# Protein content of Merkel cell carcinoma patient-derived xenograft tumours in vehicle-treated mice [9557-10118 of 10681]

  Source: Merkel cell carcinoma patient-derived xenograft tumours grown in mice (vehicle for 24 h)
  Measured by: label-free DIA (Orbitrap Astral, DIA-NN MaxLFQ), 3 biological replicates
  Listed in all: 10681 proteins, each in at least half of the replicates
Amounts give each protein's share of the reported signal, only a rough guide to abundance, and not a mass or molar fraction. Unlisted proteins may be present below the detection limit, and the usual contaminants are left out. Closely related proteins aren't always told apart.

9557. METTL21A [2.2 ppm]
9558. MTFR1 [2.2 ppm]
9559. LAMA3 [2.2 ppm]
9560. TOR2A [2.2 ppm]
9561. FAM184A [2.2 ppm]
9562. SFRP2 [2.2 ppm]
9563. ZNF395 [2.2 ppm]
9564. FOXA2 [2.2 ppm]
9565. ZNF608 [2.2 ppm]
9566. CROT [2.2 ppm]
9567. FAM83B [2.2 ppm]
9568. REX1BD [2.2 ppm]
9569. CEMIP2 [2.2 ppm]
9570. ABCB1 [2.2 ppm]
9571. SLC2A3 [2.2 ppm]
9572. KCTD6 [2.2 ppm]
9573. NEIL1 [2.2 ppm]
9574. MLH3 [2.2 ppm]
9575. IGSF9B [2.2 ppm]
9576. FAM13B [2.2 ppm]
9577. CIBAR1 [2.2 ppm]
9578. TNK2 [2.2 ppm]
9579. MISP3 [2.2 ppm]
9580. TMEM169 [2.2 ppm]
9581. ZNF564 [2.2 ppm]
9582. TICAM1 [2.2 ppm]
9583. PARVG [2.2 ppm]
9584. C2orf42 [2.2 ppm]
9585. LY6K [2.2 ppm]
9586. RITA1 [2.2 ppm]
9587. ALG3 [2.2 ppm]
9588. RUSC2 [2.2 ppm]
9589. AGO4 [2.2 ppm]
9590. HOXA7 [2.2 ppm]
9591. SNX25 [2.2 ppm]
9592. BTBD2 [2.2 ppm]
9593. KIF3C [2.2 ppm]
9594. SETBP1 [2.2 ppm]
9595. PPARD [2.2 ppm]
9596. L3MBTL1 [2.2 ppm]
9597. HIVEP3 [2.2 ppm]
9598. PNRC1 [2.2 ppm]
9599. PDGFRA [2.2 ppm]
9600. PDGFRL [2.2 ppm]
9601. SKI [2.2 ppm]
9602. ZNF563 [2.2 ppm]
9603. CPAP [2.2 ppm]
9604. FUT11 [2.2 ppm]
9605. CCSAP [2.2 ppm]
9606. PRKX [2.2 ppm]
9607. BBS2 [2.2 ppm]
9608. KLHL24 [2.2 ppm]
9609. BTK [2.2 ppm]
9610. CEP20 [2.2 ppm]
9611. RDH10 [2.2 ppm]
9612. LRP12 [2.1 ppm]
9613. NDFIP2 [2.1 ppm]
9614. ABCA8 [2.1 ppm]
9615. NFATC2 [2.1 ppm]
9616. ABLIM3 [2.1 ppm]
9617. ZNF850 [2.1 ppm]
9618. TBL1X [2.1 ppm]
9619. IPP [2.1 ppm]
9620. PTPN4 [2.1 ppm]
9621. ZNF470 [2.1 ppm]
9622. MCPH1 [2.1 ppm]
9623. TENT5A [2.1 ppm]
9624. IQCE [2.1 ppm]
9625. GGACT [2.1 ppm]
9626. SSBP4 [2.1 ppm]
9627. HSD17B1 [2.1 ppm]
9628. FAM149A [2.1 ppm]
9629. ENPP1 [2.1 ppm]
9630. PROSER3 [2.1 ppm]
9631. NPTX2 [2.1 ppm]
9632. GPATCH2 [2.1 ppm]
9633. SHQ1 [2.1 ppm]
9634. SLC17A5 [2.1 ppm]
9635. FBXL16 [2.1 ppm]
9636. DAB1 [2.1 ppm]
9637. MASTL [2.1 ppm]
9638. SLC9A9 [2.1 ppm]
9639. CDR2 [2.1 ppm]
9640. ZNF225 [2.1 ppm]
9641. ERICH5 [2.1 ppm]
9642. PLPP1 [2.1 ppm]
9643. TNIP2 [2.1 ppm]
9644. PRDM8 [2.1 ppm]
9645. CEACAM4 [2.1 ppm]
9646. SGO1 [2.1 ppm]
9647. NPHP3 [2.1 ppm]
9648. TRIM8 [2.1 ppm]
9649. KCNQ1 [2.1 ppm]
9650. GALT [2.1 ppm]
9651. TMEM179 [2.1 ppm]
9652. OSBPL5 [2.1 ppm]
9653. XPNPEP2 [2.1 ppm]
9654. GIPC2 [2.1 ppm]
9655. ZNF74 [2.1 ppm]
9656. NANOS1 [2.1 ppm]
9657. SEMA3C [2.1 ppm]
9658. FLRT2 [2.1 ppm]
9659. PRKD3 [2.1 ppm]
9660. ZDHHC8 [2.1 ppm]
9661. RPS6KC1 [2.1 ppm]
9662. CCDC77 [2.1 ppm]
9663. SCARB1 [2.1 ppm]
9664. NCF1B/NCF1 [2.1 ppm]
9665. ITIH5 [2.1 ppm]
9666. ABI3 [2.1 ppm]
9667. KBTBD11 [2.1 ppm]
9668. FOXN3 [2.1 ppm]
9669. BMPR2 [2.1 ppm]
9670. TSKU [2.1 ppm]
9671. APOBEC2 [2 ppm]
9672. DOK3 [2 ppm]
9673. CDK5R2 [2 ppm]
9674. MFSD13A [2 ppm]
9675. ABHD18 [2 ppm]
9676. FMO2 [2 ppm]
9677. TLCD1 [2 ppm]
9678. ST8SIA5 [2 ppm]
9679. SRPX [2 ppm]
9680. ADAP1 [2 ppm]
9681. KLHL14 [2 ppm]
9682. REM2 [2 ppm]
9683. SLC43A3 [2 ppm]
9684. MSANTD4 [2 ppm]
9685. UTP14C [2 ppm]
9686. PLP1 [2 ppm, found in 2 of 3]
9687. TMTC2 [2 ppm]
9688. UPP1 [2 ppm]
9689. TCTN3 [2 ppm]
9690. OTOF [2 ppm]
9691. CRISPLD2 [2 ppm]
9692. DNAJC18 [2 ppm]
9693. MXRA7 [2 ppm]
9694. KCTD13 [2 ppm]
9695. ZNF415 [2 ppm]
9696. LARP6 [2 ppm]
9697. GRM8 [2 ppm]
9698. MTBP [2 ppm]
9699. FES [2 ppm]
9700. ZNF214 [2 ppm]
9701. TCEAL8 [2 ppm]
9702. USP46 [2 ppm]
9703. RWDD3 [2 ppm]
9704. PRDM11 [2 ppm]
9705. ZDHHC22 [2 ppm]
9706. FLI1 [2 ppm]
9707. IRX5 [2 ppm]
9708. GRIN1 [2 ppm]
9709. SEMA6D [2 ppm]
9710. DLX4 [2 ppm]
9711. CES3 [2 ppm]
9712. ABCC10 [2 ppm]
9713. PHETA1 [2 ppm]
9714. TNFRSF10A [2 ppm]
9715. PET117 [2 ppm]
9716. HINFP [2 ppm]
9717. STON2 [2 ppm]
9718. PLEKHM1 [2 ppm]
9719. B3GALNT1 [2 ppm]
9720. ZNF277 [2 ppm]
9721. GAL3ST1 [2 ppm]
9722. ZHX1-C8orf76/C8orf76 [2 ppm]
9723. TRIM16 [2 ppm]
9724. FBXW5 [2 ppm]
9725. ADAM23 [2 ppm]
9726. CEP83 [2 ppm]
9727. AMPH [2 ppm]
9728. LRP6 [2 ppm]
9729. IGFBPL1 [2 ppm]
9730. SDK1 [2 ppm]
9731. LINC00526 [2 ppm]
9732. SLC38A2 [2 ppm]
9733. MAFB [2 ppm]
9734. ZBTB49 [1.9 ppm]
9735. MGAT4B [1.9 ppm]
9736. GBP2 [1.9 ppm]
9737. SHOX2 [1.9 ppm]
9738. SLC12A5 [1.9 ppm]
9739. ACP3 [1.9 ppm]
9740. THAP9 [1.9 ppm]
9741. PPP1R3F [1.9 ppm]
9742. DCAF12 [1.9 ppm]
9743. KIAA0586 [1.9 ppm]
9744. REV1 [1.9 ppm]
9745. WHRN [1.9 ppm]
9746. ZNF728 [1.9 ppm]
9747. NDFIP1 [1.9 ppm]
9748. ZNF506 [1.9 ppm]
9749. ANKRD36C [1.9 ppm]
9750. HENMT1 [1.9 ppm]
9751. WWTR1 [1.9 ppm]
9752. FAM185A [1.9 ppm]
9753. C17orf107 [1.9 ppm]
9754. LETM2 [1.9 ppm]
9755. ITGBL1 [1.9 ppm]
9756. STXBP6 [1.9 ppm]
9757. CSPP1 [1.9 ppm]
9758. ITM2C [1.9 ppm]
9759. MYOM2 [1.9 ppm]
9760. BRCA2 [1.9 ppm]
9761. TEAD3 [1.9 ppm]
9762. KRCC1 [1.9 ppm]
9763. SAMTOR [1.9 ppm]
9764. ING2 [1.9 ppm]
9765. NUDT7 [1.9 ppm]
9766. RWDD2B [1.9 ppm]
9767. FHL5 [1.9 ppm]
9768. CLCA2 [1.9 ppm]
9769. PLCD4 [1.9 ppm]
9770. SLC25A42 [1.9 ppm]
9771. AASDH [1.9 ppm]
9772. TMEFF1 [1.9 ppm]
9773. KLHDC10 [1.9 ppm]
9774. EURL [1.9 ppm]
9775. SLC6A6 [1.9 ppm]
9776. GRIN2D [1.9 ppm]
9777. YY1AP1 [1.9 ppm]
9778. ZBTB37 [1.9 ppm]
9779. SMOX [1.9 ppm]
9780. SLC43A1 [1.9 ppm]
9781. TAB3 [1.9 ppm]
9782. VCAM1 [1.9 ppm]
9783. INKA2 [1.9 ppm]
9784. HBP1 [1.9 ppm]
9785. CCND3 [1.9 ppm]
9786. RAB40B [1.9 ppm]
9787. DDR2 [1.9 ppm]
9788. SPAG1 [1.9 ppm]
9789. SFI1 [1.8 ppm]
9790. CRACDL [1.8 ppm]
9791. KATNBL1 [1.8 ppm]
9792. SETDB2 [1.8 ppm]
9793. SNX16 [1.8 ppm]
9794. ABCG2 [1.8 ppm]
9795. ETAA1 [1.8 ppm]
9796. PIGB [1.8 ppm]
9797. NAA60 [1.8 ppm]
9798. KLHL18 [1.8 ppm]
9799. ZSWIM9 [1.8 ppm]
9800. NEXMIF [1.8 ppm]
9801. ZNF394 [1.8 ppm]
9802. FGF5 [1.8 ppm]
9803. SYNE3 [1.8 ppm]
9804. GALNT14 [1.8 ppm]
9805. CLK4 [1.8 ppm]
9806. CCDC187 [1.8 ppm]
9807. ELF4 [1.8 ppm]
9808. GABPB2 [1.8 ppm]
9809. RALGDS [1.8 ppm]
9810. PITPNC1 [1.8 ppm]
9811. DET1 [1.8 ppm]
9812. LRRC31 [1.8 ppm]
9813. TBC1D12 [1.8 ppm]
9814. MMP16 [1.8 ppm]
9815. ZNF284 [1.8 ppm]
9816. CSGALNACT2 [1.8 ppm]
9817. CXCL14 [1.8 ppm]
9818. RAB7B [1.8 ppm]
9819. SLC26A2 [1.8 ppm]
9820. ARL9 [1.8 ppm]
9821. MITF [1.8 ppm]
9822. CDC14A [1.8 ppm]
9823. MASP1 [1.8 ppm]
9824. RNF130 [1.8 ppm]
9825. BCAM [1.8 ppm]
9826. ARHGEF37 [1.8 ppm]
9827. SFRP1 [1.8 ppm]
9828. KLF3 [1.8 ppm]
9829. CCDC28A [1.8 ppm]
9830. RNF146 [1.8 ppm]
9831. LRRC28 [1.8 ppm]
9832. BBS9 [1.8 ppm]
9833. CRACD [1.8 ppm]
9834. TLR7 [1.8 ppm]
9835. ZNF775 [1.8 ppm]
9836. CKMT2 [1.8 ppm]
9837. KIAA0753 [1.8 ppm]
9838. KLF4 [1.8 ppm]
9839. VSIG10 [1.8 ppm]
9840. LTF [1.8 ppm]
9841. LENG9 [1.8 ppm]
9842. MPP3 [1.8 ppm]
9843. ZNF790 [1.8 ppm]
9844. C22orf39 [1.8 ppm]
9845. CADPS2 [1.8 ppm]
9846. MPDU1 [1.8 ppm]
9847. RASGRP2 [1.8 ppm, found in 2 of 3]
9848. RNF149 [1.8 ppm]
9849. ST6GALNAC2 [1.8 ppm]
9850. TEF [1.8 ppm]
9851. ZNF587 [1.8 ppm]
9852. ZBTB6 [1.7 ppm]
9853. HOXB4 [1.7 ppm, found in 2 of 3]
9854. KLHL20 [1.7 ppm]
9855. HCN4 [1.7 ppm]
9856. CPB2 [1.7 ppm]
9857. LPIN3 [1.7 ppm]
9858. SOX15 [1.7 ppm]
9859. DEF8 [1.7 ppm]
9860. ALK [1.7 ppm]
9861. EME1 [1.7 ppm]
9862. CDC42EP4 [1.7 ppm]
9863. RUNX1T1 [1.7 ppm]
9864. TBCCD1 [1.7 ppm]
9865. ZUP1 [1.7 ppm]
9866. PNMA1 [1.7 ppm]
9867. CDYL2 [1.7 ppm]
9868. LAMC2 [1.7 ppm]
9869. RNASE4 [1.7 ppm]
9870. DMTF1 [1.7 ppm]
9871. LYRM1 [1.7 ppm]
9872. SMAD9 [1.7 ppm]
9873. CLMP [1.7 ppm]
9874. RGPD2 [1.7 ppm]
9875. RNPEPL1 [1.7 ppm]
9876. ZFYVE28 [1.7 ppm]
9877. ZNF746 [1.7 ppm]
9878. MFSD8 [1.7 ppm]
9879. SPATA20 [1.7 ppm]
9880. CEP295 [1.7 ppm]
9881. PLCB1 [1.7 ppm]
9882. PRAME [1.7 ppm]
9883. STRIP2 [1.7 ppm]
9884. COPZ2 [1.7 ppm]
9885. ZNF213 [1.7 ppm]
9886. CDK20 [1.7 ppm]
9887. RIN3 [1.7 ppm]
9888. PITX2 [1.7 ppm]
9889. TSPYL2 [1.7 ppm]
9890. BTBD7 [1.7 ppm]
9891. ZNF641 [1.7 ppm]
9892. ZNF100 [1.7 ppm]
9893. JAK2 [1.7 ppm]
9894. KCNJ8 [1.7 ppm]
9895. SIAH2 [1.7 ppm]
9896. RUBCN [1.7 ppm]
9897. ZNF626 [1.7 ppm]
9898. STAG3 [1.7 ppm]
9899. SLC1A3 [1.7 ppm]
9900. FOXD2 [1.7 ppm]
9901. DEPDC1 [1.7 ppm]
9902. SLC2A8 [1.7 ppm]
9903. ORAI2 [1.7 ppm]
9904. RILPL1 [1.7 ppm]
9905. SLC19A1 [1.7 ppm]
9906. KIAA1549 [1.7 ppm]
9907. HPS1 [1.6 ppm]
9908. SYNDIG1 [1.6 ppm]
9909. CACNB2 [1.6 ppm]
9910. SKA1 [1.6 ppm]
9911. NUDT22 [1.6 ppm]
9912. RGS20 [1.6 ppm]
9913. GRB10 [1.6 ppm]
9914. GPT [1.6 ppm]
9915. CC2D2A [1.6 ppm]
9916. KIF5A [1.6 ppm]
9917. TPGS2 [1.6 ppm]
9918. CILP [1.6 ppm]
9919. SAYSD1 [1.6 ppm]
9920. ZNHIT1 [1.6 ppm]
9921. ZNF221 [1.6 ppm]
9922. OGG1 [1.6 ppm]
9923. SS18L2 [1.6 ppm]
9924. SLF1 [1.6 ppm]
9925. ICA1L [1.6 ppm]
9926. KCNMB2 [1.6 ppm]
9927. ADAMTS4 [1.6 ppm]
9928. MMRN2 [1.6 ppm]
9929. CD14 [1.6 ppm]
9930. SPTLC3 [1.6 ppm]
9931. RPS6KA6 [1.6 ppm]
9932. HEG1 [1.6 ppm]
9933. TBX4 [1.6 ppm]
9934. MPPED1 [1.6 ppm]
9935. CCSER1 [1.6 ppm]
9936. ADCY7 [1.6 ppm]
9937. ZNF738 [1.6 ppm]
9938. TPBGL [1.6 ppm]
9939. YBX3 [1.6 ppm]
9940. ARHGEF4 [1.6 ppm]
9941. ETFBKMT [1.6 ppm]
9942. PCSK7 [1.6 ppm]
9943. TEPSIN [1.6 ppm]
9944. SERTAD4 [1.6 ppm]
9945. ARSF [1.6 ppm]
9946. EPM2A [1.6 ppm]
9947. SULT1A3/SULT1A4 [1.6 ppm]
9948. FZD6 [1.6 ppm]
9949. PARP9 [1.6 ppm]
9950. ETS1 [1.6 ppm]
9951. CPLANE1 [1.6 ppm]
9952. KCNA3 [1.6 ppm]
9953. ZNF10 [1.6 ppm]
9954. PCDHGA12 [1.6 ppm]
9955. EGFLAM [1.6 ppm]
9956. MARK4 [1.6 ppm]
9957. ZFP69 [1.6 ppm]
9958. ARHGAP24 [1.6 ppm]
9959. EGFL7 [1.6 ppm]
9960. SCARF2 [1.6 ppm]
9961. GLB1L [1.6 ppm]
9962. NAT9 [1.6 ppm]
9963. B9D2 [1.6 ppm]
9964. HOXA4 [1.6 ppm]
9965. STRA6 [1.6 ppm]
9966. CD164L2 [1.6 ppm]
9967. CDKN3 [1.6 ppm]
9968. ZNF468 [1.6 ppm]
9969. CYB5D2 [1.6 ppm]
9970. POC1B [1.6 ppm]
9971. LHFPL2 [1.6 ppm]
9972. PPP2R3B [1.6 ppm]
9973. ZFAT [1.6 ppm]
9974. FRMPD4 [1.6 ppm]
9975. TAF1A [1.6 ppm]
9976. KLHL2 [1.5 ppm]
9977. GTF2H2C [1.5 ppm]
9978. RBM47 [1.5 ppm]
9979. CBY1 [1.5 ppm]
9980. SSC5D [1.5 ppm]
9981. LRRC38 [1.5 ppm]
9982. ZFP41 [1.5 ppm]
9983. ZBTB38 [1.5 ppm]
9984. GSTT1 [1.5 ppm]
9985. SGMS1 [1.5 ppm]
9986. LNX2 [1.5 ppm]
9987. PTPRO [1.5 ppm]
9988. PPL [1.5 ppm]
9989. RHBDF2 [1.5 ppm]
9990. MFAP3 [1.5 ppm]
9991. EPHB3 [1.5 ppm]
9992. PLD5 [1.5 ppm]
9993. TNN [1.5 ppm]
9994. SLIT2 [1.5 ppm]
9995. ITGAL [1.5 ppm]
9996. PLD4 [1.5 ppm]
9997. LIN28B [1.5 ppm]
9998. USP31 [1.5 ppm]
9999. FLYWCH1 [1.5 ppm]
10000. PIM1 [1.5 ppm]
10001. SECISBP2L [1.5 ppm]
10002. EVI5 [1.5 ppm]
10003. ACVR1B [1.5 ppm]
10004. PLCXD1 [1.5 ppm]
10005. KCNN4 [1.5 ppm]
10006. ZNF383 [1.5 ppm]
10007. DTX3L [1.5 ppm]
10008. C9orf40 [1.5 ppm]
10009. MIEF2 [1.5 ppm]
10010. DCLRE1C [1.5 ppm]
10011. HIC2 [1.5 ppm]
10012. ASB9 [1.5 ppm]
10013. HPGD [1.5 ppm]
10014. NEK8 [1.5 ppm]
10015. ZNF653 [1.5 ppm]
10016. SLC2A5 [1.5 ppm]
10017. CAMTA1 [1.5 ppm]
10018. ANKRD20A8P [1.5 ppm]
10019. SPART [1.5 ppm]
10020. ADRA2C [1.5 ppm]
10021. PPP1R35 [1.5 ppm]
10022. CDK11A [1.5 ppm]
10023. RNF6 [1.5 ppm]
10024. KCTD2 [1.5 ppm]
10025. C6orf62 [1.5 ppm]
10026. KIF1C [1.5 ppm]
10027. SNTB1 [1.5 ppm]
10028. RORC [1.5 ppm]
10029. MRPL52 [1.5 ppm]
10030. SLC20A2 [1.5 ppm]
10031. MCUB [1.5 ppm]
10032. NYAP1 [1.5 ppm]
10033. SAMD8 [1.5 ppm]
10034. RNF150 [1.5 ppm]
10035. IFFO1 [1.5 ppm, found in 2 of 3]
10036. MYH7B [1.5 ppm]
10037. CTC1 [1.5 ppm]
10038. ZNF341 [1.5 ppm]
10039. FBXO2 [1.5 ppm]
10040. CLEC7A [1.5 ppm]
10041. MCTP2 [1.5 ppm]
10042. PRR11 [1.4 ppm]
10043. PER2 [1.4 ppm]
10044. TMEM120A [1.4 ppm]
10045. NRG2 [1.4 ppm]
10046. PPRC1 [1.4 ppm]
10047. SELENOI [1.4 ppm]
10048. C2orf15 [1.4 ppm]
10049. TINAGL1 [1.4 ppm]
10050. PHOSPHO1 [1.4 ppm]
10051. CARD8 [1.4 ppm]
10052. PPP1R16A [1.4 ppm]
10053. ATMIN [1.4 ppm]
10054. SLX1A [1.4 ppm]
10055. MXI1 [1.4 ppm]
10056. SNX32 [1.4 ppm]
10057. ZNF44 [1.4 ppm]
10058. TAF1D [1.4 ppm]
10059. YPEL2 [1.4 ppm]
10060. IFNGR1 [1.4 ppm]
10061. HSPB7 [1.4 ppm]
10062. KLHL25 [1.4 ppm]
10063. TMEM98 [1.4 ppm]
10064. SLC38A7 [1.4 ppm]
10065. KLHL8 [1.4 ppm]
10066. SLC26A6 [1.4 ppm]
10067. STN1 [1.4 ppm]
10068. PRDM4 [1.4 ppm]
10069. ZNF81 [1.4 ppm]
10070. MNS1 [1.4 ppm]
10071. ZNF699 [1.4 ppm]
10072. INSIG1 [1.4 ppm]
10073. ZSCAN20 [1.4 ppm]
10074. NCEH1 [1.4 ppm]
10075. STX1B [1.4 ppm]
10076. SETD9 [1.4 ppm]
10077. DHX32 [1.4 ppm]
10078. EFCAB14 [1.4 ppm]
10079. POU2F3 [1.4 ppm]
10080. ESRRB [1.4 ppm]
10081. HMCN2 [1.4 ppm]
10082. FAM222A [1.4 ppm]
10083. MID1 [1.4 ppm]
10084. PID1 [1.4 ppm]
10085. RFLNB [1.4 ppm]
10086. OCLN [1.4 ppm]
10087. ST6GALNAC5 [1.4 ppm]
10088. ZNF823 [1.4 ppm]
10089. DDIT4 [1.4 ppm]
10090. RGN [1.4 ppm]
10091. RGPD5 [1.4 ppm]
10092. ZNF700 [1.4 ppm]
10093. DLL4 [1.4 ppm]
10094. NIM1K [1.4 ppm]
10095. RIMBP2 [1.4 ppm]
10096. SMIM26 [1.4 ppm]
10097. RNF187 [1.4 ppm]
10098. SLF2 [1.4 ppm]
10099. ZNF280B [1.4 ppm]
10100. OAF [1.4 ppm]
10101. E2F7 [1.4 ppm]
10102. SGO2 [1.4 ppm]
10103. TMEM44 [1.4 ppm]
10104. EDA [1.3 ppm]
10105. ARSG [1.3 ppm]
10106. PDGFC [1.3 ppm]
10107. RNF8 [1.3 ppm]
10108. KLHL28 [1.3 ppm]
10109. CTSV [1.3 ppm]
10110. EDN2 [1.3 ppm]
10111. KIAA0232 [1.3 ppm]
10112. KANK3 [1.3 ppm]
10113. SCARA5 [1.3 ppm]
10114. TAMALIN [1.3 ppm]
10115. FAM167A [1.3 ppm]
10116. SUSD6 [1.3 ppm]
10117. PTPN18 [1.3 ppm]
10118. MGAT4A [1.3 ppm]